Title: Gallus gallus MAEA E3 ubiquitin-protein transferase MAEA

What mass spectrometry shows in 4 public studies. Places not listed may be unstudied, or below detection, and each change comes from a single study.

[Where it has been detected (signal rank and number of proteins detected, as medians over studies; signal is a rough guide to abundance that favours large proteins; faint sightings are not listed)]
- brain: rank 2600 of 6300 (1 study)
- midbrain: rank 2900 of 5800 (1 study)
- bursa of Fabricius (Gallus gallus with Reticuloendotheliosis virus): rank 3000 of 5600 (1 study)
- DT40 cells: rank 4200 of 6100 (1 study)